## Saccharomyces cerevisiae POP6 Ribonucleases P/MRP protein subunit POP6

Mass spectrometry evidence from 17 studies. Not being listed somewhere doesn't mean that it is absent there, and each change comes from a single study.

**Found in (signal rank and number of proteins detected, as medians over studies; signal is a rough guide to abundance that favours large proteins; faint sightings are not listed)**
  cultured cells [#2300 of 4000 (14 studies, middle half 1900 to 2500)]

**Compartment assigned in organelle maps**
  nucleus [yeast cells]

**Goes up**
  nitrogen limitation (C/N 50) vs carbon limitation, in Saccharomyces cerevisiae chemostat cultures at dilution rate 0.2 per hour: 1.8× (n=2)

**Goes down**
  tunicamycin (4 h) vs untreated, in wild-type Saccharomyces cerevisiae cells grown in SCD medium: 1.6× (n=4)
  42 °C for 60 min vs 25 °C, Hsf1-depleted Msn2/4-deleted cells, in Saccharomyces cerevisiae cells: 2.6× (n=3)
  nocodazole mitotic arrest (90 min) vs early S-phase (30 min) after release from G1, in W303 Saccharomyces cerevisiae cells synchronized in G1 with alpha factor and released: 1.8× (n=3)

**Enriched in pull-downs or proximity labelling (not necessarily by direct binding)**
  FLAG-tagged Jlp2 pull-down vs HA-tagged Jlp2 control, in anti-FLAG pull-downs from Saccharomyces cerevisiae cells: 14× (n=4)